Title: Chlamydomonas reinhardtii CHLRE_17g726750v5 Phospho-2-dehydro-3-deoxyheptonate aldolase

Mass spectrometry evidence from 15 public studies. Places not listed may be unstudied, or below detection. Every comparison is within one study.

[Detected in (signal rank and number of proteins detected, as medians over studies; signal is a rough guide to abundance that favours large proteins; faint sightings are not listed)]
- cultured cells [no. 450 of 2600 (12 studies, middle half 400 to 560)]

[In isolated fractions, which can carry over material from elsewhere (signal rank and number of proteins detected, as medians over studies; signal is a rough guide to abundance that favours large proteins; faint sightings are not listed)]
- cultured cells, thylakoids [no. 400 of 2200 (1 study)]
- cultured cells, membranes [no. 360 of 1800 (1 study)]

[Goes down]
- very low CO2 (24 h) vs high CO2, in wild type, in Chlamydomonas reinhardtii CC-4349 cells grown photoautotrophically: 2.2x (n=6)
- very low CO2 (24 h) vs high CO2, in CP12 deletion mutant, in Chlamydomonas reinhardtii CC-4349 cells grown photoautotrophically: 2.2x (n=6)

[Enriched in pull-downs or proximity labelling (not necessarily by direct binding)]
- uL5c-HA pull-down vs untagged control, both at 25 °C, in anti-HA pull-downs of plastid ribosomes (uL5c-HA) from Chlamydomonas reinhardtii CC-1690 cells vs anti-HA pull-downs from Chlamydomonas reinhardtii CC-1690 cells without HA-tagged protein: 8.1x (n=3)
- uL5c-HA pull-down vs untagged control, both after 15 min at 40 °C, in anti-HA pull-downs of plastid ribosomes (uL5c-HA) from Chlamydomonas reinhardtii CC-1690 cells vs anti-HA pull-downs from Chlamydomonas reinhardtii CC-1690 cells without HA-tagged protein: 11x (n=3)
- uL5c-HA pull-down vs untagged control, both after 180 min at 40 °C, in anti-HA pull-downs of plastid ribosomes (uL5c-HA) from Chlamydomonas reinhardtii CC-1690 cells vs anti-HA pull-downs from Chlamydomonas reinhardtii CC-1690 cells without HA-tagged protein: 32x (n=3)